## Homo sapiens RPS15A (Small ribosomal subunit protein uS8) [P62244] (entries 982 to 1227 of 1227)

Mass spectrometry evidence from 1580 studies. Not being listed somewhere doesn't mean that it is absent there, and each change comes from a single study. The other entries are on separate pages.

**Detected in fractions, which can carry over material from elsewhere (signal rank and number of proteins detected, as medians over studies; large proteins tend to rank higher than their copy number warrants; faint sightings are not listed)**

LAPC-4 cells, extracellular vesicles | no. 480 of 5600 (1 study)
SH-SY5Y cells, extracellular neuromelanin-like granules | no. 280 of 1900 (1 study)
U2OS cells, mitochondrial membranes | no. 390 of 3600 (1 study)
SK-OV-3 cells, extracellular vesicles | no. 220 of 1200 (1 study)
LNCaP cells, extracellular vesicles | no. 410 of 3800 (1 study)
fibroblasts, mitochondria-enriched membranes | no. 370 of 3100 (1 study)
brain microvascular endothelial cells, extracellular vesicles (Homo sapiens with Escherichia coli) | no. 230 of 1200 (1 study)
K562 cells, mitochondria insoluble fraction | no. 350 of 2700 (1 study)
A549 cells, late endosomes (Homo sapiens with Influenza A virus) | no. 580 of 7200 (1 study)
lung fibroblasts, extracellular matrix | no. 200 of 850 (1 study)
SK-BR-3 cells, membranes | no. 350 of 2500 (1 study)
breast fibroblasts, extracellular vesicles | no. 240 of 1100 (1 study)
coronary artery endothelial cells, nucleus | no. 240 of 1200 (1 study)
MCF10A cells, extracellular vesicles | no. 330 of 2100 (1 study)
HCT116 cells, cytoplasm | no. 410 of 3200 (1 study)
MRC-5 cells, membranes | no. 380 of 2800 (1 study)
PC-3 cells, extracellular vesicles | no. 440 of 3600 (1 study)
HEK293 cells, soluble fraction | no. 480 of 4300 (1 study)
breast cancer bone metastatic cells, Dact1 condensates | no. 240 of 1100 (1 study)
IMR-90 cells, soluble fraction | no. 630 of 7100 (1 study)
C-33 A cells, cytoplasm | no. 360 of 2300 (1 study)
bronchial epithelial cells, mucus | no. 470 of 4000 (1 study)
trophectoderm stem cells, cell surface | no. 240 of 1000 (1 study)
myoblasts, membranes | no. 410 of 3000 (1 study)
HEK293 cells, chromatin | no. 510 of 4500 (1 study)
SHEP21N cells, membranes | no. 440 of 3200 (1 study)
glomerulus, extracellular matrix-enriched fraction | no. 250 of 1100 (1 study)
THP-1 macrophages, culture medium | no. 260 of 1100 (2 studies, 160 to 350)
glioblastoma cells, mitochondria-associated membranes | no. 680 of 7500 (1 study)
KG-1a cells, SMA-resistant membranes | no. 410 of 2700 (1 study)
Expi293F cells, extracellular vesicles | no. 430 of 2900 (1 study)
iPSC-derived astrocytes, extracellular vesicles (Homo sapiens with JC polyomavirus) | no. 480 of 3600 (1 study)
induced pluripotent stem cells, culture medium | no. 320 of 1600 (1 study)
KM12L4a cells, culture medium | no. 430 of 2700 (1 study)
skin, amyloid fibril extract | no. 360 of 1900 (1 study)
lung, soluble fraction | no. 400 of 2300 (1 study)
endometrial tumor, extracellular vesicles | no. 260 of 900 (1 study)
CD4+ T cells, extracellular vesicles | no. 270 of 1000 (1 study)
HT-29 cells, extracellular vesicles | no. 420 of 2300 (1 study)
HEK293T cells, extracellular vesicles | no. 420 of 2300 (4 studies, 190 to 640)
HEK293 cells, mitochondria | no. 650 of 5600 (4 studies, 530 to 1800)
BJ fibroblasts, protein aggregates | no. 340 of 1500 (1 study)
RL95-2 cells, extracellular vesicles | no. 340 of 1400 (1 study)
placenta, extracellular matrix | no. 290 of 1100 (1 study)
HL-60 cells, nucleus | no. 360 of 1600 (2 studies, 320 to 390)
NLF cells, plasma membrane | no. 600 of 4300 (1 study)
REH cells, nucleus | no. 340 of 1400 (1 study)
SK-N-BE(2)-C cells, plasma membrane | no. 640 of 4900 (1 study)
neuroblastoma xenograft, plasma membrane | no. 600 of 4300 (1 study)
SU-DHL-5 cells, chromatin | no. 540 of 3400 (1 study)
C91/PL cells, virions (Homo sapiens with Human T-lymphotropic virus 1) | no. 420 of 2100 (1 study)
MOLM-14 cells, extracellular vesicles | no. 500 of 2800 (1 study)
LoVo cells, extracellular vesicles | no. 420 of 2000 (1 study)
BEAS-2B cells, nucleus | no. 560 of 3600 (1 study)
HD-MB03 cells, nucleus | no. 440 of 2200 (1 study)
virions (Human betaherpesvirus 5 with Homo sapiens) | no. 410 of 1800 (1 study)
liver, low-speed pellet | no. 580 of 3600 (1 study)
appendix, lysosome-enriched fraction | no. 450 of 2100 (1 study)
P493-6 cells, membranes | no. 510 of 2700 (1 study)
NCI-H358 cells in decellularized lung scaffold, extracellular matrix extract (Homo sapiens with Rattus norvegicus) | no. 530 of 3000 (1 study)
MDA-MB-231 cells, extracellular vesicles | no. 440 of 2000 (4 studies, 390 to 580)
HCT116 cells, membranes | no. 550 of 3100 (2 studies, 530 to 560)
fetal cortex cerebroids, insoluble extracellular matrix fraction | no. 500 of 2500 (1 study)
Kelly cells, plasma membrane | no. 580 of 3400 (1 study)
HEK293 cells, culture medium | no. 500 of 2500 (1 study)
trophectoderm stem cells, extracellular vesicles | no. 480 of 2300 (1 study)
HCT116 cells, nucleus | no. 560 of 3100 (4 studies, 270 to 650)
U937 cells, culture medium | no. 460 of 2100 (1 study)
pancreatic cancer cell lines, culture medium | no. 660 of 4100 (1 study)
HEK293 cells, nucleoplasm | no. 630 of 3700 (2 studies, 610 to 650)
fibroblasts, culture medium | no. 430 of 1700 (1 study)
neuroblastoma tumoroids, culture medium | no. 370 of 1200 (1 study)
skin, cellular extract | no. 400 of 1500 (1 study)
fibroblasts, nucleus | no. 850 of 6600 (1 study)
Caco-2 cells, membranes | no. 540 of 2600 (1 study)
keratinocytes, integrin adhesion complexes | no. 400 of 1500 (1 study)
lung, extracellular vesicles | no. 460 of 1800 (1 study)
nasal epithelial cells, mucus | no. 690 of 4000 (1 study)
Caco-2 cells, culture medium | no. 490 of 2000 (1 study)
Jurkat cells, SMA-resistant membranes | no. 440 of 1500 (1 study)
kidney tubulointerstitium, extracellular matrix-enriched fraction | no. 450 of 1500 (1 study)
iPSC-derived astrocytes, extracellular vesicles | no. 700 of 3600 (1 study)
MOLM-13 cells, mitochondria | no. 530 of 2100 (1 study)
fibroblasts, nucleus (Homo sapiens with Murine respirovirus) | no. 950 of 6600 (1 study)
colorectal cancer cell lines, culture medium | no. 750 of 4100 (1 study)
cerebral cortex, microvessels | no. 920 of 6100 (1 study)
SW480 cells, culture medium | no. 560 of 2200 (1 study)
HAP1 cells, nucleus | no. 580 of 2400 (1 study)
lung cancer cell lines, culture medium | no. 770 of 4100 (1 study)
MEG-01 cells, secretome | no. 580 of 2300 (1 study)
ASC52telo cells, extracellular vesicles | no. 740 of 3700 (1 study)
HEK293T cells, mitochondria | no. 640 of 2700 (2 studies, 490 to 790)
cerebral cortex, sarkosyl-insoluble fraction | no. 530 of 1800 (1 study)
HCT116 cells, culture medium | no. 600 of 2400 (1 study)
MDA-MB-231 cells, sheddome supernatant | no. 580 of 2100 (1 study)
MDA-MB-231 cells, culture medium | no. 700 of 3000 (1 study)
K562 cells, mitochondria soluble fraction | no. 600 of 2200 (1 study)
cancer-associated fibroblasts, culture medium | no. 840 of 4100 (1 study)
iPSC-derived cortical neurons, insoluble fraction | no. 740 of 3200 (1 study)
PC-3 cells, membranes | no. 950 of 4600 (1 study)
K562 cells, lysosomes | no. 880 of 3700 (1 study)
KBM-7 cells, chromatin | no. 860 of 3200 (1 study)
cerebral cortex, synaptoneurosomes | no. 1100 of 5400 (1 study)
liver, microsomes | no. 990 of 3800 (1 study)
retina, lysis buffer extract | no. 1100 of 4400 (1 study)
NBL-S cells, plasma membrane | no. 1200 of 4800 (1 study)
retina, RIPA buffer extract | no. 1200 of 4600 (1 study)
angular gyrus, Sarkosyl-soluble fraction | no. 1100 of 4000 (1 study)
MDA-MB-231 cells, membranes | no. 1200 of 4300 (1 study)
retinal pigment epithelium, mitochondria-enriched fraction | no. 1200 of 4100 (1 study)
fibroblasts, cytosol | no. 1600 of 6100 (1 study)
fibroblasts, cytosol (Homo sapiens with Murine respirovirus) | no. 1800 of 5900 (1 study)
angular gyrus, sarkosyl-insoluble fraction | no. 2100 of 7500 (1 study)

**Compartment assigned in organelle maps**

ribosome | Flp-In 293 cells, U2OS cells, SGBS adipocytes, THP-1 cells, iNeurons, CFBE41o- cells

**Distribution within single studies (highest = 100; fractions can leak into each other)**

induced pluripotent stem cells 100, neural progenitor cells 47, cortical neurons 37
SU.86.86 cells 100, KYSE-270 cells 73, COR-L24 cells 59, TT cells 33
fractions of trophectoderm stem cells: nanovesicles 100, whole 71, extracellular vesicles 23
Panc 10.05 cells 100, AsPC-1 cells 64, MIA PaCa-2 cells 62, PANC-1 cells 53, down to SW1990 cells 45
A549 cells 100, LNCaP cells 37, Jurkat cells 24, HEK293 cells 14, down to MCF7 cells 5
SH-SY5Y cells 100, NLF cells 59, NBL-S cells 44
pancreatic stellate cells 100, PANC-1 and stellate cell co-culture 55, PANC-1 cells 41
pancreatic stellate cells 100, PANC-1 cells 33, PANC-1 and stellate cell co-culture 32
ES-2 cells 100, JHOC-5 cells 91, A2780 cells 89, IGROV1 cells 82, down to CaOV3 cells 44
bone marrow reticulocytes 100, reticulocytes 37
fractions of HEK293T cells: microsomes 100, whole 29, REEP5-positive ER membrane vesicles 26
fractions of HEK293T cells: microsomes 100, whole 21, SEC61b-positive ER membrane vesicles 20
fractions of MDA-MB-231 cells: blebbisomes 100, motile vesicles 57, large extracellular vesicles 39, small extracellular vesicles 39

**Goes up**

PeS-9 (4 µM, 48 h) vs DMSO vehicle [human 22Rv1 prostate cancer cells]: 2x (n=3)
EBV infection (2 days) vs uninfected [primary B cells isolated from human peripheral blood and cultured]: 1.8x (n=3)
EBV infection (4 days) vs uninfected [primary B cells isolated from human peripheral blood and cultured]: 1.5x (n=3)
EBV infection (7 days) vs uninfected [primary B cells isolated from human peripheral blood and cultured]: 1.7x (n=3)
EBV infection (14 days) vs uninfected [primary B cells isolated from human peripheral blood and cultured]: 1.6x (n=3)
EBV infection (28 days) vs uninfected [primary B cells isolated from human peripheral blood and cultured]: 1.6x (n=3)
bone marrow (immature) reticulocytes vs circulating reticulocytes [human bone marrow reticulocytes vs human circulating reticulocytes isolated from peripheral blood]: 2.6x (n=4)
48 h after BCR stimulation vs before stimulation [primary chronic lymphocytic leukemia B cells from peripheral blood of patients, cultured ex vivo]: 1.6x (n=6)
colon tumour vs non-tumour mucosa [extracellular vesicles isolated from the interstitium of human colon tissue]: 4x (n=10)
colorectal adenocarcinoma vs matched benign colonic mucosa [colorectal adenocarcinoma tissue of colorectal cancer patients vs colonic mucosa of colorectal cancer patients]: 1.8x (n=15)
Httex1 72Q vs Httex1 16Q [urea-soluble insoluble fraction of human HEK293 cells transfected with huntingtin exon 1 constructs]: 2.8x (n=3)
GTPBP8 knockout vs wild type [mitochondria isolated from human HEK293 cells]: 1.5x (n=3)
MG132 vs DMSO in cysteine-free medium [human HEK293T cells]: 2.7x (n=4)
MARCHF6 knockout vs non-targeting control [human HEK293T cells]: 1.6x (n=3)
JC polyomavirus infection (day 14) vs mock infection [small extracellular vesicles from the supernatant of human iPSC-derived astrocytes]: 1.7x (n=4)
JC polyomavirus infection (day 21) vs mock infection [small extracellular vesicles from the supernatant of human iPSC-derived astrocytes]: 1.7x (n=4)
JC polyomavirus infection (day 28) vs mock infection [small extracellular vesicles from the supernatant of human iPSC-derived astrocytes]: 2.1x (n=4)
day 7 of neuronal differentiation vs undifferentiated iPSCs [human KOLF2.1J iPSCs differentiated into neurons in culture]: 2x (n=5)
diabetic kidney disease vs non-diseased kidney [formalin-fixed paraffin-embedded kidney explant tissue from humans]: 1.7x (n=5)
CL1-5 cell line vs CL1-0 cell line [membrane proteins from human lung adenocarcinoma cell lines]: 1.7x (n=3)
fibrotic uninvolved airways vs non-fibrotic control airways [airway cells laser-microdissected from human lung tissue sections]: 2.1x (n=6)
fibrotic honeycomb airways vs non-fibrotic control airways [airway cells laser-microdissected from human lung tissue sections]: 2.5x (n=6)
formalin-fixed paraffin-embedded vs fresh frozen preservation [WHO grade I meningioma tumour tissue from patients]: 4.7x (n=8)
cisplatin-induced drug-resistant cells vs parental [single human PC3 prostate cancer cells]: 1.5x (n=72)
10 µM KBU2046 (72 h) vs DMSO vehicle [human PC3 prostate cancer cells]: 1.7x (n=3)
ST8Sia2 siRNA silencing vs transfection reagent alone, both infected with T. cruzi [human SH-SY5Y neuroblastoma cells infected with Trypanosoma cruzi]: 1.6x (n=3)
7 days after wounding vs 1 day after wounding [full-thickness skin biopsies from leg wounds of healthy older adults]: 1.5x (n=14)
type B3 thymoma vs type A thymoma [human thymus tissue]: 1.9x (n=5)
lytic reactivation vs latent, both UV-crosslinked [XRNAX interphase extracts from KSHV-infected human TREx-BCBL1-RTA cells]: 2.3x (n=2)

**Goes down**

thalidomide-degrader-resistant vs parental [human A1847 ovarian cancer cells]: 1.8x (n=4)
term vs second trimester gestation [extracellular vesicles isolated from human amniotic fluid]: 1.7x (n=6)
prototypic OROV BeAn infection vs mock [brain organoids derived from human induced pluripotent stem cells]: 2.2x (n=3)
novel reassortant OROV infection vs mock [brain organoids derived from human induced pluripotent stem cells]: 1.8x (n=3)
TWS119 (7 µmol/L) vs DMSO [chronically stimulated human primary CD8+ T cells expanded in culture]: 4.3x (n=3)
day 43 vs day 0 of differentiation [human cerebral organoids derived from stem cells]: 1.3x (n=4)
day 70 vs day 0 of differentiation [human cerebral organoids derived from stem cells]: 1.5x (n=4)
day 120 vs day 0 of differentiation [human cerebral organoids derived from stem cells]: 1.6x (n=4)
FBL knockdown vs scrambled control, 96 h [cultured human cells]: 1.6x (n=3)
STM METTL3 inhibitor vs DMSO [cultured human cells]: 1.3x (n=4)
14 days of differentiation (PBS) vs undifferentiated [human neural stem cells differentiated in culture for 14 days vs human neural stem cells in culture]: 1.6x (n=3)
embryoid body differentiation vs undifferentiated stem cells [embryoid bodies differentiated from human H9 embryonic stem cells vs human H9 embryonic stem cells]: 1.3x (n=3)
embryoid body differentiation vs undifferentiated stem cells [embryoid bodies differentiated from human HS980 embryonic stem cells vs human HS980 embryonic stem cells]: 1.4x (n=3)
neoplastic parenchyma vs histologically healthy acinar parenchyma [microdissected parenchymal regions of pancreas from pancreatic ductal adenocarcinoma patients]: 2.4x (n=9)
UVA irradiation (24 h) vs unirradiated [human HaCaT keratinocyte cell line]: 1.6x (n=5)
heat shock vs control [crude chromatin fraction of human HEK293 cells]: 2.2x (n=3)
day 12 of hepatogenic differentiation vs day 0 undifferentiated [human induced pluripotent stem cells undergoing hepatogenic differentiation]: 1.8x (n=4)
day 12 of HC3X differentiation vs day 0 undifferentiated [human induced pluripotent stem cells undergoing hepatogenic differentiation]: 1.9x (n=4)
day 20 of HC3X differentiation vs day 0 undifferentiated [human induced pluripotent stem cells undergoing hepatogenic differentiation]: 2.3x (n=4)
poliovirus (3 h) vs mock [polysomes isolated from human Huh7 cells]: 2x (n=3)
poliovirus (4 h) vs mock [polysomes isolated from human Huh7 cells]: 2.2x (n=3)
day 7 vs day 0 of differentiation [human imBMEP-A immortalized bone marrow erythroid progenitor cells]: 2.2x (n=8)
induced hepatocytes vs iPSCs, both control [induced hepatocytes differentiated from human iPSCs in culture vs human induced pluripotent stem cells]: 1.7x (n=5)
Ngn2-induced neurons (18 days) vs hiPSCs [human hiPSC-derived Ngn2-induced neurons vs human hiPSCs]: 2.5x (n=2)
differentiation time point 10 vs time point 1 [human iPSC-derived NGN2-induced glutamatergic neurons]: 3.2x (n=2)
9 days of differentiation vs undifferentiated iPSCs [human iPSC-derived NGN2-induced glial-free excitatory neurons (igNeurons) differentiated from iPSCs]: 2.4x (n=3)
day 40 neurons vs undifferentiated iPSCs [human iPSC-derived NGN2-induced glial-free excitatory neurons (igNeurons) differentiated from iPSCs]: 2.7x (n=3)
day 7 of neuronal induction vs undifferentiated iPSCs [human iPSC-derived cells carrying doxycycline-inducible NGN2, cultured feeder-free]: 2x (n=3)
day 14 of neuronal induction vs undifferentiated iPSCs [human iPSC-derived cells carrying doxycycline-inducible NGN2, cultured feeder-free]: 2x (n=3)
day 5 vs day 0 of doxycycline-induced NGN3 differentiation [human NGN3-inducible iPSC-derived neurons (NGN3m line) differentiated in culture]: 1.7x (n=3)
day 5 vs day 3 of doxycycline-induced NGN3 differentiation [human NGN3-inducible iPSC-derived neurons (NGN3m line) differentiated in culture]: 1.5x (n=3)
apical-out suspension culture vs Matrigel culture, both in differentiation medium for 6 days [human jejunal enteroids derived from adult stem cells]: 1.6x (n=4)
day 15 of differentiation vs day 0, wild type [human LUHMES cells differentiated towards neurons in culture]: 2x (n=3)
co-culture with neural progenitor cells vs spheroids alone [human MCF-7 breast cancer cells FACS-sorted from 3D spheroids]: 1.3x (n=4)
palbociclib (7 days) vs DMSO, in serum-containing medium [human MDA-MB-231 breast cancer cells]: 1.7x (n=2)
MDA-MB-231 triple-negative breast cancer cells vs non-tumorigenic MCF-10A cells [human MDA-MB-231 breast cancer cells vs human MCF-10A breast epithelial cells]: 1.5x (n=9)
differentiation time point 10 vs time point 1 [human iPSC-derived patterned motor neurons]: 3.1x (n=2)
neural progenitor cells vs pluripotent stem cells [neural progenitor cells differentiated from human induced pluripotent stem cells vs human induced pluripotent stem cells]: 2.1x (n=6)
day 21 neural stem cells vs day 0 iPSCs [3D neural stem cell spheroids derived from human SBAD2 iPSCs by neural induction vs human SBAD2 induced pluripotent stem cells]: 1.8x (n=5)
BCL2 inhibitor (72 h) vs DMSO [human high-grade serous ovarian cancer cells]: 1.5x (n=3)
MEK inhibitor (72 h) vs DMSO [human high-grade serous ovarian cancer cells]: 1.6x (n=3)
acinar cell carcinoma vs normal [formalin-fixed paraffin-embedded pancreas tissue from people]: 1.6x (n=9)
pancreatic ductal adenocarcinoma vs normal [formalin-fixed paraffin-embedded pancreas tissue from people]: 3x (n=9)
5 uM brequinar (24 h) vs DMSO [human PaTu-8902 pancreatic cancer cells]: 1.8x (n=3)
500 nM brequinar (7 days) vs DMSO [human PaTu-8902 pancreatic cancer cells]: 1.7x (n=3)
5 uM brequinar (7 days) vs DMSO [human PaTu-8902 pancreatic cancer cells]: 2.5x (n=3)
5 uM brequinar (24 h) vs DMSO [human PaTu-8988T pancreatic cancer cells]: 1.5x (n=3)
day 8 vs day 0 of neuronal induction, 2D culture [human ReNcell neural stem cells differentiated into neurons]: 1.5x (n=2)
day 18 vs day 0 of neuronal induction, 2D culture [human ReNcell neural stem cells differentiated into neurons]: 1.4x (n=2)
differentiated vs undifferentiated, wild type [human SH-SY5Y neuroblastoma cells]: 1.7x (n=3)
oxaliplatin vs untreated, both with scramble siRNA [human SW620 colorectal cancer cells]: 3.1x (n=3)
oxaliplatin vs untreated, both with OGT knockdown [human SW620 colorectal cancer cells]: 2.6x (n=3)
DON vs untreated [human U1 promonocytic cells latently infected with HIV-1]: 1.4x (n=3)
DON plus prostratin vs untreated [human U1 promonocytic cells latently infected with HIV-1]: 1.4x (n=3)
DON vs untreated [human U937 promonocytic cells]: 1.4x (n=3)
DON plus prostratin vs untreated [human U937 promonocytic cells]: 1.4x (n=3)

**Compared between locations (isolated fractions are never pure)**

late vs early endosomes, infected without amphotericin B [Homo sapiens A549 cells]: 1.8x lower (n=3)
density fraction 7 (mitochondria-enriched EVs) vs fraction 4 (endo-lysosomal-enriched EVs) [extracellular vesicles isolated by density gradient from postmortem brain tissue of individuals with Alzheimer's disease]: 1.6x higher (n=8)
density fraction 8 vs fraction 1 [extracellular vesicles isolated by density gradient from postmortem brain tissue of individuals with Alzheimer's disease]: 3x higher (n=5)
P1 subpopulation vs unfractionated bulk sEVs [Homo sapiens cardiac progenitor cells extracellular vesicles]: 2x lower (n=4)
nucleus vs cytosol, resting cells [Homo sapiens CD4+ T cells]: 3.2x lower (n=3)
membrane/organelle fraction vs cytosol, resting cells [Homo sapiens CD4+ T cells]: 2.9x lower (n=3)
isolated cerebral vessels vs bulk cortical tissue [cortical brain tissue of healthy adult humans]: 4x higher (n=4)
nucleus vs cytoplasm in mock-infected cells [Homo sapiens cultured cells]: 1.7x higher (n=4)
cultured fibroblasts vs cultured keratinocytes [Homo sapiens]: 2.8x higher (n=5)
exomeres vs extracellular vesicle pellet, 2D culture [conditioned medium of human DiFi colorectal cancer cells]: 2.2x lower (n=3)
supermeres vs extracellular vesicle pellet, 2D culture [conditioned medium of human DiFi colorectal cancer cells]: 4.9x lower (n=3)
supermeres vs extracellular vesicle pellet, 3D culture [conditioned medium of human DiFi colorectal cancer cells]: 7.9x lower (n=3)
nuclear fraction vs cytoplasmic fraction [Homo sapiens HEK293F cells]: 2.5x lower (n=4)
microsomes vs cell lysate [human HEK293T cells expressing cleavable epitope-tagged REEP5]: 3.3x higher (n=3)
microsomes vs cell lysate [human HEK293T cells expressing cleavable epitope-tagged SEC61b]: 4.5x higher (n=3)
Huh-7 Lunet hepatoma cells vs HEK293 cells [Homo sapiens]: 1.7x lower (n=4)
neurites vs somata, wild-type ZNF804A [Homo sapiens iPSC-derived cortical neurons]: 2.5x lower (n=5)
100,000 g pellet vs 10,000 g pellet [extracellular vesicles from conditioned medium of human Jurkat cells]: 1.8x lower (n=3)
low-density vs normal-density neutrophils, both from G-CSF-treated donors [Homo sapiens]: 2.7x higher (n=6)
MoVes vs small EVs [extracellular vesicles from human MDA-MB-231 breast cancer cells]: 1.5x higher (n=3)
nucleus vs whole cell input [human neural stem cells]: 1.6x lower (n=4)
nucleus vs cytosol [human neural stem cells]: 1.7x lower (n=4)
islets vs exocrine tissue, non-pregnant [Homo sapiens]: 2.5x lower (n=6)
stroma vs tumor epithelium [Homo sapiens]: 2.1x lower (n=15)
RKO cells vs iPSCs [Homo sapiens]: 1.6x lower (n=3)
skull vs pelvis [Homo sapiens]: 1.8x lower (n=15)
small extracellular vesicles vs cell lysate [human SW480 colorectal cancer cells]: 4.4x lower (n=3)
large extracellular vesicles vs cell lysate [human SW480 colorectal cancer cells]: 4.3x lower (n=3)
small extracellular vesicles vs cell lysate [human SW620 colorectal cancer cells]: 49x lower (n=3)
large extracellular vesicles vs cell lysate [human SW620 colorectal cancer cells]: 5.6x lower (n=3)
fibroblast-like synoviocytes vs mesenchymal stromal cells [Homo sapiens]: 1.6x lower (n=5)
extracellular vesicles vs whole cell lysate [Homo sapiens trophectoderm stem cells]: 2.8x lower (n=6)
visceral vs subcutaneous adipose tissue [Homo sapiens]: 1.6x higher (n=32)
whole adipose tissue vs stromal vascular fraction [Homo sapiens]: 1.6x lower (n=7)